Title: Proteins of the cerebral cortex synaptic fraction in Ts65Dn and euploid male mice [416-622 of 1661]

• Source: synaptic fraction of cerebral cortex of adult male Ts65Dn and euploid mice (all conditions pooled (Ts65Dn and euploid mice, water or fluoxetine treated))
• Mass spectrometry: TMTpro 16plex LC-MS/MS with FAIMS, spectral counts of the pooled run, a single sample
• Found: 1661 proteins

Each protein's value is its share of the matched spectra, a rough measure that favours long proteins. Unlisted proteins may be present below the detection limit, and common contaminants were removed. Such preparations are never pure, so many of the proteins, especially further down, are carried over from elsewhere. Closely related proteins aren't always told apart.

Symbol	Accession	Description	Abundance (%)	Annotated in
Kiaa1549	Q68FD9	UPF0606 protein KIAA1549	0.059	membrane and cell projection
Dnm1l	Q8K1M6	Dynamin-1-like protein	0.056	cytoplasm and cytosol
Stip1	Q60864	Stress-induced-phosphoprotein 1	0.056	cytoplasm and nucleus
Palm	Q9Z0P4	Paralemmin-1	0.056	cell membrane and cell projection
Stx1b	P61264	Syntaxin-1B	0.056	membrane
Atp6v1g2	Q9WTT4	V-type proton ATPase subunit G 2	0.056	melanosome and cytoplasmic vesicle
Mark2	Q05512	Serine/threonine-protein kinase MARK2	0.056	cell membrane and lateral cell membrane
Ptk2b	Q9QVP9	Protein-tyrosine kinase 2-beta	0.056	cytoplasm and perinuclear region
Rps4x	P62702	Small ribosomal subunit protein eS4	0.056	cytoplasm and nucleus
Gria4	Q9Z2W8	Glutamate receptor 4	0.056	cell membrane and postsynaptic cell membrane
Prdx5	P99029	Peroxiredoxin-5, mitochondrial	0.056	mitochondrion and cytoplasm
Psmc1	P62192	26S proteasome regulatory subunit 4	0.056	cytoplasm and nucleus
Ldha	P06151	L-lactate dehydrogenase A chain	0.056	cytoplasm
Septin4	P28661	Septin-4	0.056	cytoplasm and cell projection
Ddb1	Q3U1J4	DNA damage-binding protein 1	0.056	cytoplasm and nucleus
Erlin2	Q8BFZ9	Erlin-2	0.056	endoplasmic reticulum
Prkar2b	P31324	cAMP-dependent protein kinase type II-beta regulatory subunit	0.056	cytoplasm and cell membrane
Prkcb	P68404	Protein kinase C beta type	0.056	cytoplasm and nucleus
Ndufb10	Q9DCS9	NADH dehydrogenase [ubiquinone] 1 beta subcomplex subunit 10	0.056	mitochondrion
H3-3a	P84244	Histone H3.3	0.056	nucleus and chromosome
Myo18a	Q9JMH9	Unconventional myosin-XVIIIa	0.056	Golgi and cytoplasm
Ryr2	E9Q401	Ryanodine receptor 2	0.056	sarcoplasmic reticulum membrane
Sh3gl3	Q62421	Endophilin-A3	0.056	cytoplasm and early endosome membrane
Rpl35a	O55142	Large ribosomal subunit protein eL33	0.056	cytoplasm
Psma1	Q9R1P4	Proteasome subunit alpha type-1	0.056	cytoplasm and nucleus
Prdx6	O08709	Peroxiredoxin-6	0.053	cytoplasm and lysosome
Pkp4	Q68FH0	Plakophilin-4	0.053	cell junction and desmosome
Rps16	P14131	Small ribosomal subunit protein uS9	0.053	cytoplasm and nucleus
Cntnap1	O54991	Contactin-associated protein 1	0.053	membrane and cell junction
Epb41l2	O70318	Band 4.1-like protein 2	0.053	cytoplasm and cytoskeleton
Arhgap32	Q811P8	Rho GTPase-activating protein 32	0.053	postsynaptic density and cell projection
Snap25	P60879	Synaptosomal-associated protein 25	0.053	cytoplasm and perinuclear region
Fh	P97807	Fumarate hydratase, mitochondrial	0.053	mitochondrion and cytoplasm
Aldh1l1	Q8R0Y6	Cytosolic 10-formyltetrahydrofolate dehydrogenase	0.053	cytoplasm and cytosol
Rab11fip5	Q8R361	Rab11 family-interacting protein 5	0.053	cytoplasm and recycling endosome membrane
Adam22	Q9R1V6	Disintegrin and metalloproteinase domain-containing protein 22	0.053	cell membrane and cell projection
Myo6	Q64331	Unconventional myosin-VI	0.053	Golgi and nucleus
Qdpr	Q8BVI4	Dihydropteridine reductase	0.053	
Psmb6	Q60692	Proteasome subunit beta type-6	0.053	cytoplasm and nucleus
Ttc7b	E9Q6P5	Tetratricopeptide repeat protein 7B	0.053	cytoplasm and cytosol
Tubb3	Q9ERD7	Tubulin beta-3 chain	0.053	cytoplasm and cytoskeleton
Hapln1	Q9QUP5	Hyaluronan and proteoglycan link protein 1	0.053	secreted and extracellular space
Clip2	Q9Z0H8	CAP-Gly domain-containing linker protein 2	0.053	cytoplasm and cytoskeleton
Atp1b1	P14094	Sodium/potassium-transporting ATPase subunit beta-1	0.053	cell membrane and apical cell membrane
Prkacb	P68181	cAMP-dependent protein kinase catalytic subunit beta	0.053	cytoplasm and cell membrane
Actr3	Q99JY9	Actin-related protein 3	0.053	cytoplasm and cytoskeleton
Ppib	P24369	Peptidyl-prolyl cis-trans isomerase B	0.053	endoplasmic reticulum and melanosome
Rps25	P62852	Small ribosomal subunit protein eS25	0.053	cytoplasm
Dbnl	Q62418	Drebrin-like protein	0.053	cytoplasm and cytoskeleton
Nrcam	Q810U4	Neuronal cell adhesion molecule	0.053	cell membrane and cell projection
Pc	Q05920	Pyruvate carboxylase, mitochondrial	0.053	mitochondrion
Tnc	Q80YX1	Tenascin	0.053	secreted and extracellular space
Atp5me	Q06185	ATP synthase F(0) complex subunit e, mitochondrial	0.053	mitochondrion
Rps19	Q9CZX8	Small ribosomal subunit protein eS19	0.053	cytoplasm and nucleus
Psma2	P49722	Proteasome subunit alpha type-2	0.053	cytoplasm and nucleus
Cox6b1	P56391	Cytochrome c oxidase subunit 6B1	0.05	mitochondrion
Rab2a	P53994	Ras-related protein Rab-2A	0.05	endoplasmic reticulum and melanosome
Dctn1	O08788	Dynactin subunit 1	0.05	cytoplasm and cytoskeleton
Nipsnap2	O55126	Protein NipSnap homolog 2	0.05	mitochondrion and cytoplasm
Psd3	Q2PFD7	PH and SEC7 domain-containing protein 3	0.05	cell membrane and cell projection
Wdr7	Q920I9	WD repeat-containing protein 7	0.05	
Mink1	Q9JM52	Misshapen-like kinase 1	0.05	cytoplasm and postsynaptic density
Fkbp3	Q62446	Peptidyl-prolyl cis-trans isomerase FKBP3	0.05	nucleus
Capn5	O08688	Calpain-5	0.05	
Lmnb1	P14733	Lamin-B1	0.05	nucleus
Dnajc11	Q5U458	DnaJ homolog subfamily C member 11	0.05	mitochondrion
Npm1	Q61937	Nucleophosmin	0.05	nucleus and nucleolus
Acaa2	Q8BWT1	3-ketoacyl-CoA thiolase, mitochondrial	0.05	mitochondrion
Pebp1	P70296	Phosphatidylethanolamine-binding protein 1	0.05	cytoplasm
Cacna2d1	O08532	Voltage-dependent calcium channel subunit alpha-2/delta-1	0.05	membrane and cell membrane
Kif2a	P28740	Kinesin-like protein KIF2A	0.05	cytoplasm and cytoskeleton
Gdi1	P50396	Rab GDP dissociation inhibitor alpha	0.05	cytoplasm and Golgi
Pdcd6ip	Q9WU78	Programmed cell death 6-interacting protein	0.05	cytoplasm and cytosol
Rgs7	O54829	Regulator of G-protein signaling 7	0.05	cytoplasm and cytosol
Decr1	Q9CQ62	2,4-dienoyl-CoA reductase [(3E)-enoyl-CoA-producing], mitochondrial	0.05	mitochondrion
Pspc1	Q8R326	Paraspeckle component 1	0.05	nucleus and nucleolus
Grm5	Q3UVX5	Metabotropic glutamate receptor 5	0.05	cell membrane
Rogdi	Q3TDK6	Protein rogdi homolog	0.05	nucleus and presynapse
Tfam	P40630	Transcription factor A, mitochondrial	0.05	mitochondrion and nucleus
Actr3b	Q641P0	Actin-related protein 3B	0.05	cytoplasm and cytoskeleton
Gsn	P13020	Gelsolin	0.05	cytoplasm and cytoskeleton
Fyn	P39688	Tyrosine-protein kinase Fyn	0.05	cytoplasm and nucleus
Scrn1	Q9CZC8	Secernin-1	0.05	cytoplasm
Ndufb4	Q9CQC7	NADH dehydrogenase [ubiquinone] 1 beta subcomplex subunit 4	0.05	mitochondrion
Rpl23	P62830	Large ribosomal subunit protein uL14	0.05	cytoplasm
Rpl10a	P53026	Large ribosomal subunit protein uL1	0.05	cytoplasm
Afdn	Q9QZQ1	Afadin	0.05	cell junction and adherens junction
Cnksr2	Q80YA9	Connector enhancer of kinase suppressor of ras 2	0.05	cytoplasm and membrane
Acly	Q91V92	ATP-citrate synthase	0.05	cytoplasm and cytosol
Ugp2	Q91ZJ5	UTP--glucose-1-phosphate uridylyltransferase	0.05	cytoplasm
Camk2b	P28652	Calcium/calmodulin-dependent protein kinase type II subunit beta	0.047	cytoplasm and cytoskeleton
Atp5if1	O35143	ATPase inhibitor, mitochondrial	0.047	mitochondrion
Strn	O55106	Striatin	0.047	cytoplasm and membrane
Pip5k1c	O70161	Phosphatidylinositol 4-phosphate 5-kinase type-1 gamma	0.047	cell membrane and endomembrane system
Rab7a	P51150	Ras-related protein Rab-7a	0.047	cytoplasmic vesicle and phagosome membrane
Aars1	Q8BGQ7	Alanine--tRNA ligase, cytoplasmic	0.047	cytoplasm and nucleus
Atp5f1e	P56382	ATP synthase F(1) complex subunit epsilon, mitochondrial	0.047	mitochondrion
Cnrip1	Q5M8N0	CB1 cannabinoid receptor-interacting protein 1	0.047	
Brk1	Q91VR8	Protein BRICK1	0.047	cytoplasm and cytoskeleton
Ruvbl2	Q9WTM5	RuvB-like 2	0.047	nucleus and nucleoplasm
Kif5c	P28738	Kinesin heavy chain isoform 5C	0.047	cytoplasm and cytoskeleton
Pitpnm1	O35954	Membrane-associated phosphatidylinositol transfer protein 1	0.047	cytoplasm and Golgi
Pura	P42669	Transcriptional activator protein Pur-alpha	0.047	nucleus
Plppr4	Q7TME0	Phospholipid phosphatase-related protein type 4	0.047	postsynaptic density membrane
Scai	Q8C8N2	Protein SCAI	0.047	membrane and nucleus
Pfkp	Q9WUA3	ATP-dependent 6-phosphofructokinase, platelet type	0.047	cytoplasm
Git1	Q68FF6	ARF GTPase-activating protein GIT1	0.047	cytoplasm and presynapse
Psma4	Q9R1P0	Proteasome subunit alpha type-4	0.047	cytoplasm and nucleus
Chmp4b	Q9D8B3	Charged multivesicular body protein 4b	0.047	cytoplasm and cytosol
Arhgdia	Q99PT1	Rho GDP-dissociation inhibitor 1	0.047	cytoplasm
Twf1	Q91YR1	Twinfilin-1	0.047	cytoplasm and cytoskeleton
Arhgap44	Q5SSM3	Rho GTPase-activating protein 44	0.047	cell projection and dendritic spine
Grk2	Q99MK8	Beta-adrenergic receptor kinase 1	0.047	cytoplasm and cell membrane
Arhgap39	P59281	Rho GTPase-activating protein 39	0.047	nucleus
Ywhag	P61982	14-3-3 protein gamma	0.047	cytoplasm and cytosol
Npepps	Q11011	Puromycin-sensitive aminopeptidase	0.047	cytoplasm and cytosol
Wdr13	Q91V09	WD repeat-containing protein 13	0.047	nucleus
Gm49601	A0A338P6R8	Septin	0.047	
Sh3bgrl3	Q91VW3	SH3 domain-binding glutamic acid-rich-like protein 3	0.047	cytoplasm and cytosol
Ndufb3	Q9CQZ6	NADH dehydrogenase [ubiquinone] 1 beta subcomplex subunit 3	0.047	mitochondrion
Cul5	Q9D5V5	Cullin-5	0.044	nucleus
Vps29	Q9QZ88	Vacuolar protein sorting-associated protein 29	0.044	cytoplasm and membrane
Ntm	Q99PJ0	Neurotrimin	0.044	cell membrane
Slc6a11	P31650	Sodium- and chloride-dependent GABA transporter 3	0.044	cell membrane
Mtch1	Q791T5	Mitochondrial carrier homolog 1	0.044	mitochondrion
Coro2b	Q8BH44	Coronin-2B	0.044	cytoplasm and cytoskeleton
D1Pas1	P16381	Putative ATP-dependent RNA helicase Pl10	0.044	
Rpl12	P35979	Large ribosomal subunit protein uL11	0.044	cytoplasm
Exoc1	Q8R3S6	Exocyst complex component 1	0.044	midbody and midbody ring
Ndufs2	Q91WD5	NADH dehydrogenase [ubiquinone] iron-sulfur protein 2, mitochondrial	0.044	mitochondrion
Crym	O54983	Ketimine reductase mu-crystallin	0.044	cytoplasm
Atxn2	O70305	Ataxin-2	0.044	cytoplasm
Nme1	P15532	Nucleoside diphosphate kinase A	0.044	cytoplasm and nucleus
Rock2	P70336	Rho-associated protein kinase 2	0.044	cytoplasm and cell membrane
Mapre3	Q6PER3	Microtubule-associated protein RP/EB family member 3	0.044	cytoplasm and cytoskeleton
Ddx1	Q91VR5	ATP-dependent RNA helicase DDX1	0.044	nucleus and cytoplasm
Pccb	Q99MN9	Propionyl-CoA carboxylase beta chain, mitochondrial	0.044	mitochondrion
Sf3a1	Q8K4Z5	Splicing factor 3A subunit 1	0.044	nucleus
Dpp6	Q9Z218	A-type potassium channel modulatory protein DPP6	0.044	cell membrane
Elavl1	P70372	ELAV-like protein 1	0.044	cytoplasm and nucleus
Psma3	O70435	Proteasome subunit alpha type-3	0.044	cytoplasm and nucleus
Lancl1	O89112	Glutathione S-transferase LANCL1	0.044	cytoplasm and cell membrane
Jup	Q02257	Junction plakoglobin	0.044	cell junction and adherens junction
Idh3g	P70404	Isocitrate dehydrogenase [NAD] subunit gamma 1, mitochondrial	0.044	mitochondrion
Maoa	Q64133	Amine oxidase [flavin-containing] A	0.044	mitochondrion
Map7d2	A2AG50	MAP7 domain-containing protein 2	0.044	cytoplasm and cytoskeleton
Eif2s1	Q6ZWX6	Eukaryotic translation initiation factor 2 subunit 1	0.044	cytoplasm and stress granule
Coro1c	Q9WUM4	Coronin-1C	0.044	cell membrane and cell projection
Gsk3b	Q9WV60	Glycogen synthase kinase-3 beta	0.044	cytoplasm and nucleus
Nebl	Q9DC07	LIM zinc-binding domain-containing Nebulette	0.044	cytoplasm
Ist1	Q9CX00	IST1 homolog	0.044	cytoplasmic vesicle and cytoplasm
Plxna1	P70206	Plexin-A1	0.044	cell membrane
Kcnab2	P62482	Voltage-gated potassium channel subunit beta-2	0.044	cytoplasm and membrane
Hectd4	E9Q2E4	HECT domain E3 ubiquitin protein ligase 4	0.044	
Kctd16	Q5DTY9	BTB/POZ domain-containing protein KCTD16	0.044	presynaptic cell membrane and postsynaptic cell membrane
Dlgap2	Q8BJ42	Disks large-associated protein 2	0.044	cell membrane and postsynaptic density
Ncdn	Q9Z0E0	Neurochondrin	0.044	cytoplasm and cytosol
Rpl23a	P62751	Large ribosomal subunit protein uL23	0.041	cytoplasm and nucleus
Atp2b3	Q0VF55	Calcium-transporting ATPase	0.041	
Ptprd	Q64487	Receptor-type tyrosine-protein phosphatase delta	0.041	membrane
Ensa	P60840	Alpha-endosulfine	0.041	cytoplasm
Hexb	P20060	Beta-hexosaminidase subunit beta	0.041	lysosome and cytoplasmic vesicle
Pals2	Q9JLB0	Protein PALS2	0.041	membrane
D430041D05Rik	A0A2R8VKG2	RIKEN cDNA D430041D05 gene	0.041	
Rapgef4	Q9EQZ6	Rap guanine nucleotide exchange factor 4	0.041	cytoplasm and membrane
Sirpa	P97797	Tyrosine-protein phosphatase non-receptor type substrate 1	0.041	membrane
Appl2	Q8K3G9	DCC-interacting protein 13-beta	0.041	early endosome membrane and nucleus
Gatd3	Q9D172	Glutamine amidotransferase-like class 1 domain-containing protein 3, mitochondrial	0.041	mitochondrion
Napa	Q9DB05	Alpha-soluble NSF attachment protein	0.041	cell membrane
Etfb	Q9DCW4	Electron transfer flavoprotein subunit beta	0.041	mitochondrion
Vapb	Q9QY76	Vesicle-associated membrane protein-associated protein B	0.041	endoplasmic reticulum
Slc1a2	P43006	Excitatory amino acid transporter 2	0.041	cell membrane
Adgrl1	Q80TR1	Adhesion G protein-coupled receptor L1	0.041	cell membrane and cell projection
Syncrip	Q7TMK9	Heterogeneous nuclear ribonucleoprotein Q	0.041	nucleus and nucleoplasm
Vps45	P97390	Vacuolar protein sorting-associated protein 45	0.041	Golgi and endosome membrane
Gad1	P48318	Glutamate decarboxylase 1	0.041	
Adam23	Q9R1V7	Disintegrin and metalloproteinase domain-containing protein 23	0.041	cell membrane and secreted
Gfap	P03995	Glial fibrillary acidic protein	0.041	cytoplasm
Ank3	G5E8K5	Ankyrin-3	0.041	cytoplasm and cytoskeleton
Hspa2	P17156	Heat shock-related 70 kDa protein 2	0.041	cytoplasm and cytoskeleton
Msn	P26041	Moesin	0.041	cell membrane and cytoplasm
Cap1	P40124	Adenylyl cyclase-associated protein 1	0.041	cell membrane
H1-0	P10922	Histone H1.0	0.041	nucleus and chromosome
Ran	P62827	GTP-binding nuclear protein Ran	0.041	nucleus and cytoplasm
Aifm3	Q3TY86	Apoptosis-inducing factor 3	0.041	mitochondrion
Cend1	Q9JKC6	Cell cycle exit and neuronal differentiation protein 1	0.041	membrane
Psmb5	O55234	Proteasome subunit beta type-5	0.041	cytoplasm and nucleus
Fscn1	Q61553	Fascin	0.041	cytoplasm and cytosol
H1-2	P15864	Histone H1.2	0.041	nucleus and chromosome
Pld3	O35405	5'-3' exonuclease PLD3	0.041	endoplasmic reticulum and lysosome
Cntnap2	Q9CPW0	Contactin-associated protein-like 2	0.041	membrane and cell projection
Vps51	Q3UVL4	Vacuolar protein sorting-associated protein 51 homolog	0.041	Golgi and recycling endosome
Phf24	Q80TL4	PHD finger protein 24	0.041	
Cyld	Q80TQ2	Ubiquitin carboxyl-terminal hydrolase CYLD	0.041	cytoplasm and perinuclear region
Map1s	Q8C052	Microtubule-associated protein 1S	0.041	nucleus and cytoplasm
Pcca	Q91ZA3	Propionyl-CoA carboxylase alpha chain, mitochondrial	0.041	mitochondrion
Naxd	Q9CZ42	ATP-dependent (S)-NAD(P)H-hydrate dehydratase	0.041	mitochondrion
Rpl4	Q9D8E6	Large ribosomal subunit protein uL4	0.041	cytoplasm
Psma6	Q9QUM9	Proteasome subunit alpha type-6	0.041	cytoplasm and nucleus
Kras	P32883	GTPase KRas	0.041	cell membrane and endomembrane system
Dlg2	Q91XM9	Disks large homolog 2	0.041	cell membrane and postsynaptic density
Pcdh1	F7BJK1	Protocadherin 1	0.041	
Snx3	O70492	Sorting nexin-3	0.041	early endosome and cytoplasmic vesicle
Mfge8	P21956	Lactadherin	0.041	membrane and secreted
Atp8a1	P70704	Phospholipid-transporting ATPase IA	0.041	cytoplasmic vesicle and secretory vesicle
Dst	Q91ZU6	Dystonin	0.041	cytoplasm and cytoskeleton
Myo1d	Q5SYD0	Unconventional myosin-Id	0.037	cytoplasm and perikaryon